**fhaC Filamentous hemagglutinin transporter protein FhaC, Bordetella pertussis**

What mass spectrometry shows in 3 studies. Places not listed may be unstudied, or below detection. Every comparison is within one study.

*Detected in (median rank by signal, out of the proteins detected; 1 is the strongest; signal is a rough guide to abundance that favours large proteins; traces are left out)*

- cultured cells; rank 620 of 1400 (3 studies, 320 to 940)

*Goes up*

- Bordetella pertussis Tohama I cultured in Steiner-Scholte medium | iron-depleted vs iron-replete medium, hfq mutant | 2.1-fold (n=4)

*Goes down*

- Bordetella pertussis Tohama I bacterial cells grown in Stainer-Scholte medium | JN1 rplN 5'-UTR mutant vs wild type | 2.1-fold (n=3)
- TCA-precipitated culture supernatant of Bordetella pertussis Tohama I grown in Stainer-Scholte medium | JN1 rplN 5'-UTR mutant vs wild type | 2.8-fold (n=3)